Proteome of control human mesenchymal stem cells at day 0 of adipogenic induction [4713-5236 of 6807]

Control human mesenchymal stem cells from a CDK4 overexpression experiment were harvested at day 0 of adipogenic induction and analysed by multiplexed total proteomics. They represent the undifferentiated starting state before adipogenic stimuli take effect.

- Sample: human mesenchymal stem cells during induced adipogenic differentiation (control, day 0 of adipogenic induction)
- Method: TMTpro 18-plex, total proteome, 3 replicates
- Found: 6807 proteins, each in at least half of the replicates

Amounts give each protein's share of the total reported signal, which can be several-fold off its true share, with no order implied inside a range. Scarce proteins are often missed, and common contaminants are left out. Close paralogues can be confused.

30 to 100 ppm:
symbol	accession
ABCB6	Q9NP58
ADCY3	O60266
AP2S1	P53680
BABAM2	Q9NXR7
BAG5	Q9UL15
BMP1	P13497
BRAF	P15056
CAB39	Q9Y376
CDC42EP4	Q9H3Q1
CHAF1B	Q13112
COPS7B	Q9H9Q2
CTNNA2	P26232
CYP27A1	Q02318
DCP1A	Q9NPI6
DDTL	A6NHG4
DMAP1	Q9NPF5
DOCK5	Q9H7D0
DUS1L	Q6P1R4
EIF2B1	Q14232
EIF2B5	Q13144
EIF4EBP1	Q13541
ENOPH1	Q9UHY7
ENTPD5	O75356
FAM76B	Q5HYJ3
FCN2	Q15485
FJX1	Q86VR8
FNBP1	Q96RU3
FTSJ1	Q9UET6
GAN	Q9H2C0
GGCX	P38435
GMEB2	Q9UKD1
GNAS	P63092
HEXIM1	O94992
HFE	Q30201
HOMEZ	Q8IX15
HSD17B11	Q8NBQ5
IFT74	Q96LB3
INPP4A	Q96PE3
KANSL3	Q9P2N6
KDM2B	Q8NHM5
KEAP1	Q14145
KIFC1	Q9BW19
KXD1	Q9BQD3
L2HGDH	Q9H9P8
LTBP4	Q8N2S1
MAZ	P56270
MFSD10	Q14728
MIS18BP1	Q6P0N0
MKLN1	Q9UL63
MTMR3	Q13615
MTRR	Q9UBK8
NAB2	Q15742
NARS2	Q96I59
NDC80	O14777
NDRG1	Q92597
NDUFA12	Q9UI09
NSD3	Q9BZ95
NSMCE3	Q96MG7
PAWR	Q96IZ0
PIKFYVE	Q9Y2I7
PIN4	Q9Y237
PIP4K2A	P48426
PLSCR3	Q9NRY6
POTEF	A5A3E0
PPP4C	P60510
PTEN	P60484
RAB22A	Q9UL26
RABEP1	Q15276
RB1	P06400
REXO4	Q9GZR2
SELENOM	Q8WWX9
SENP7	Q9BQF6
SERPINB7	O75635
SH3BP5	O60239
SLC39A11	Q8N1S5
SLC5A3	P53794
SLF2	Q8IX21
SNIP1	Q8TAD8
STAMBPL1	Q96FJ0
SYTL2	Q9HCH5
TADA1	Q96BN2
TMED3	Q9Y3Q3
TMT1B	Q6UX53
TPRKB	Q9Y3C4
TRAF4	Q9BUZ4
TRIM24	O15164
TSC1	Q92574
TTC28	Q96AY4
TUBA4A	P68366
USF2	Q15853
VPS41	P49754
ZNF428	Q96B54

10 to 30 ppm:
gene_name	protein_id
AARSD1	Q9BTE6
ABI2	Q9NYB9
ACOT13	Q9NPJ3
ACTR1B	P42025
ADPRS	Q9NX46
AFG2B	Q9BVQ7
AFTPH	Q6ULP2
AGO3	Q9H9G7
ANAPC4	Q9UJX5
ANGEL2	Q5VTE6
ANK3	Q12955
ANKRD27	Q96NW4
ANKRD40	Q6AI12
ANKRD52	Q8NB46
ANKZF1	Q9H8Y5
ANTKMT	Q9BQD7
APIP	Q96GX9
APOBEC3F	Q8IUX4
ARF5	P84085
ARL3	P36405
ARMC1	Q9NVT9
ASAH1	Q13510
ATF6B	Q99941
ATP2B2	Q01814
ATP6AP2	O75787
ATP6V0A2	Q9Y487
ATP9B	O43861
ATXN7	O15265
AVL9	Q8NBF6
B3GALT6	Q96L58
BABAM1	Q9NWV8
BAIAP2	Q9UQB8
BCAR1	P56945
BCL7B	Q9BQE9
BCORL1	Q5H9F3
BLMH	Q13867
BLOC1S2	Q6QNY1
BLTP1	Q2LD37
BMAL1	O00327
BOLA2	Q9H3K6
BORCS6	Q96GS4
BRCC3	P46736
BRD8	Q9H0E9
BUD23	O43709
C1D	Q13901
C1orf21	Q9H246
C1QTNF3	Q9BXJ4
C2orf42	Q9NWW7
CA12	O43570
CACTIN	Q8WUQ7
CAPN15	O75808
CBR3	O75828
CCDC102A	Q96A19
CCDC174	Q6PII3
CCDC50	Q8IVM0
CCDC61	Q9Y6R9
CCDC91	Q7Z6B0
CCND3	P30281
CCS	O14618
CD274	Q9NZQ7
CD58	P19256
CDA	P32320
CDH4	P55283
CDK1	P06493
CDK5RAP2	Q96SN8
CDK6	Q00534
CDKAL1	Q5VV42
CEP120	Q8N960
CEP85	Q6P2H3
CHCHD2	Q9Y6H1
CHD1L	Q86WJ1
CHRAC1	Q9NRG0
CHST14	Q8NCH0
CHST2	Q9Y4C5
CHST7	Q9NS84
CLASRP	Q8N2M8
CLCN3	P51790
CLN5	O75503
CLP1	Q92989
CMC1	Q7Z7K0
CMC4	P56277
CNNM4	Q6P4Q7
CNTLN	Q9NXG0
COASY	Q13057
COMMD9	Q9P000
COMTD1	Q86VU5
CORO2A	Q92828
COX7A2L	O14548
CRIP1	P50238
CUL7	Q14999
CUTA	O60888
CXCL8	P10145
CYP4V2	Q6ZWL3
DAD1	P61803
DCAF16	Q9NXF7
DCAF6	Q58WW2
DCAF7	P61962
DCTN5	Q9BTE1
DCUN1D5	Q9BTE7
DDI2	Q5TDH0
DDX59	Q5T1V6
DERA	Q9Y315
DHX40	Q8IX18
DIP2A	Q14689
DIP2C	Q9Y2E4
DIS3L	Q8TF46
DLC1	Q96QB1
DLG5	Q8TDM6
DNAAF10	Q96MX6
DNAH10	Q8IVF4
DNPH1	O43598
DNTTIP1	Q9H147
DOCK11	Q5JSL3
DOP1B	Q9Y3R5
DPCD	Q9BVM2
DSTYK	Q6XUX3
DTNBP1	Q96EV8
DYNLRB1	Q9NP97
ECD	O95905
ECT2	Q9H8V3
EDC3	Q96F86
EDEM1	Q92611
EHD3	Q9NZN3
ELF1	P32519
ELP2	Q6IA86
ENTPD6	O75354
EPHB2	P29323
ERCC6L	Q2NKX8
F8A1	P23610
FAM120C	Q9NX05
FAM83H	Q6ZRV2
FAR1	Q8WVX9
FBXL20	Q96IG2
FCGRT	P55899
FOXRED1	Q96CU9
FUNDC1	Q8IVP5
FUT11	Q495W5
GALM	Q96C23
GALNT15	Q8N3T1
GCFC2	P16383
GCLC	P48506
GGA3	Q9NZ52
GGCT	O75223
GIPC1	O14908
GLT8D2	Q9H1C3
GM2A	P17900
GMFB	P60983
GPATCH1	Q9BRR8
GPATCH2L	Q9NWQ4
GPC6	Q9Y625
GPCPD1	Q9NPB8
GPD1L	Q8N335
GSPT2	Q8IYD1
GSTM2	P28161
GSTZ1	O43708
H2BC3	P33778
HDAC3	O15379
HDDC3	Q8N4P3
HERPUD1	Q15011
HIC1	Q14526
HMG20B	Q9P0W2
HNRNPA1L2	Q32P51
HS1BP3	Q53T59
HSBP1	O75506
HSDL1	Q3SXM5
HSPA1L	P34931
HSPB6	O14558
IFNGR1	P15260
IGDCC4	Q8TDY8
IMPA1	P29218
IMPDH1	P20839
INIP	Q9NRY2
INO80D	Q53TQ3
INPP5F	Q9Y2H2
INTS14	Q96SY0
INTS15	Q96N11
IQSEC3	Q9UPP2
IRF9	Q00978
ITGA7	Q13683
JUP	P14923
KAT14	Q9H8E8
KAT6A	Q92794
KATNIP	O60303
KDM6A	O15550
KHNYN	O15037
KIF15	Q9NS87
KIF1A	Q12756
KIF21A	Q7Z4S6
L3MBTL2	Q969R5
LAMP2	P13473
LANCL1	O43813
LGALS9	O00182
LIN37	Q96GY3
LPAR1	Q92633
LRCH3	Q96II8
LRP8	Q14114
LRRC41	Q15345
LSM2	Q9Y333
LSM6	P62312
LTBR	P36941
LYRM1	O43325
LYST	Q99698
MACROH2A2	Q9P0M6
MAD2L1BP	Q15013
MAML3	Q96JK9
MAN2B2	Q9Y2E5
MAP3K4	Q9Y6R4
MAP4K3	Q8IVH8
MAPRE3	Q9UPY8
MARCKSL1	P49006
MAST4	O15021
MBTPS2	O43462
MED10	Q9BTT4
MIB2	Q96AX9
MICU3	Q86XE3
MIER1	Q8N108
MLH1	P40692
MLX	Q9UH92
MOB1A	Q9H8S9
MPI	P34949
MRM2	Q9UI43
MROH1	Q8NDA8
MRPL32	Q9BYC8
MRPL35	Q9NZE8
MRPL52	Q86TS9
MRPS14	O60783
MRPS18C	Q9Y3D5
MSL2	Q9HCI7
MSRA	Q9UJ68
MSRB3	Q8IXL7
MTMR1	Q13613
MTMR10	Q9NXD2
MTMR2	Q13614
MYADM	Q96S97
MYH11	P35749
MYO15A	Q9UKN7
NAGS	Q8N159
NBEAL1	Q6ZS30
NCAM2	O15394
NCKAP5L	Q9HCH0
NDE1	Q9NXR1
NDEL1	Q9GZM8
NDUFB2	O95178
NEIL2	Q969S2
NEK4	P51957
NELFCD	Q8IXH7
NFIA	Q12857
NFIL3	Q16649
NFU1	Q9UMS0
NFYB	P25208
NGRN	Q9NPE2
NHSL3	Q9P206
NME6	O75414
NOA1	Q8NC60
NOPCHAP1	Q8N5I9
NT5C3B	Q969T7
NTM	Q9P121
NUBPL	Q8TB37
NXT2	Q9NPJ8
OLFML2B	Q68BL8
OXR1	Q8N573
P4HA3	Q7Z4N8
PACSIN3	Q9UKS6
PARG	Q86W56
PCDH9	Q9HC56
PCID2	Q5JVF3
PCLAF	Q15004
PDCD2	Q16342
PDCD4	Q53EL6
PDZD11	Q5EBL8
PEX1	O43933
PEX16	Q9Y5Y5
PFDN4	Q9NQP4
PHF11	Q9UIL8
PHKG2	P15735
PIH1D1	Q9NWS0
PIK3CA	P42336
PIP4K2B	P78356
PIP4K2C	Q8TBX8
PLA2G4A	P47712
PLD2	O14939
POLE3	Q9NRF9
POLE4	Q9NR33
POLR2G	P62487
POU2F2	P09086
PPCS	Q9HAB8
PPIC	P45877
PPP2R5B	Q15173
PRDM2	Q13029
PRMT7	Q9NVM4
PROS1	P07225
PSME3IP1	Q9GZU8
PTBP2	Q9UKA9
PTGIS	Q16647
PTMS	P20962
PTPA	Q15257
PTPRM	P28827
PYGO1	Q9Y3Y4
QSER1	Q2KHR3
RAB15	P59190
RAB29	O14966
RAB31	Q13636
RAB3IL1	Q8TBN0
RANBP10	Q6VN20
RAP1A	P62834
RAP2B	P61225
RASSF3	Q86WH2
RBM4	Q9BWF3
RHBDD2	Q6NTF9
RIN3	Q8TB24
RIOK1	Q9BRS2
RNF123	Q5XPI4
RNF185	Q96GF1
RNF19A	Q9NV58
RPL26	P61254
RRP36	Q96EU6
RSRC1	Q96IZ7
RTL8C	A6ZKI3
RUNX3	Q13761
RUSC1	Q9BVN2
SARAF	Q96BY9
SCAPER	Q9BY12
SECTM1	Q8WVN6
SELENBP1	Q13228
SENP6	Q9GZR1
SGO2	Q562F6
SIRPA	P78324
SKI	P12755
SLC12A7	Q9Y666
SLC1A3	P43003
SLC22A4	Q9H015
SLC25A10	Q9UBX3
SLC26A6	Q9BXS9
SLC38A9	Q8NBW4
SLC6A15	Q9H2J7
SLC7A5	Q01650
SLC7A6OS	Q96CW6
SLU7	O95391
SMIM20	Q8N5G0
SMYD3	Q9H7B4
SNF8	Q96H20
SNRNP27	Q8WVK2
SNX25	Q9H3E2
SPDL1	Q96EA4
SPOCK1	Q08629
SPRYD4	Q8WW59
SSC5D	A1L4H1
STAG1	Q8WVM7
STARD13	Q9Y3M8
STARD5	Q9NSY2
STEAP1	Q9UHE8
STK25	O00506
STK39	Q9UEW8
STK4	Q13043
SUCO	Q9UBS9
SUMF1	Q8NBK3
SUPT4H1	P63272
SYT11	Q9BT88
TAB2	Q9NYJ8
TACC3	Q9Y6A5
TAF4B	Q92750
TAF7	Q15545
TBC1D1	Q86TI0
TBC1D23	Q9NUY8
TBC1D8B	Q0IIM8
TBCC	Q15814
TBCEL	Q5QJ74
TBL1X	O60907
TBPL1	P62380
TCAF1	Q9Y4C2
TFB1M	Q8WVM0
TGFB1I1	O43294
TGFBR3	Q03167
THUMPD3	Q9BV44
TIMM22	Q9Y584
TLL1	O43897
TMEM35A	Q53FP2
TMEM94	Q12767
TMLHE	Q9NVH6
TMX4	Q9H1E5
TNFAIP8L3	Q5GJ75
TNPO3	Q9Y5L0
TNRC6B	Q9UPQ9
TOP3A	Q13472
TP53	P04637
TP53RK	Q96S44
TPCN1	Q9ULQ1
TRAPPC10	P48553
TRIM27	P14373
TRIM4	Q9C037
TRIQK	Q629K1
TRPT1	Q86TN4
TSPAN14	Q8NG11
TTC14	Q96N46
TTC19	Q6DKK2
TTC27	Q6P3X3
TTL	Q8NG68
TTYH3	Q9C0H2
TUBGCP2	Q9BSJ2
TUT4	Q5TAX3
UBE2Z	Q9H832
UBL4A	P11441
UBLCP1	Q8WVY7
UBQLN2	Q9UHD9
UBXN8	O00124
UCHL3	P15374
USP3	Q9Y6I4
USP40	Q9NVE5
VPS13A	Q96RL7
VPS28	Q9UK41
WIPI2	Q9Y4P8
WNT2	P09544
WWC2	Q6AWC2
XPO4	Q9C0E2
XRCC4	Q13426
YIPF5	Q969M3
YIPF6	Q96EC8
ZBTB20	Q9HC78
ZC3H12C	Q9C0D7
ZCCHC24	Q8N2G6
ZDHHC13	Q8IUH4
ZFYVE1	Q9HBF4
ZFYVE21	Q9BQ24
ZMYM5	Q9UJ78
ZNF277	Q9NRM2
ZNF317	Q96PQ6
ZNF337	Q9Y3M9
ZNF408	Q9H9D4
ZNF574	Q6ZN55
ZNF629	Q9UEG4
ZNF675	Q8TD23
ZNF888	P0CJ79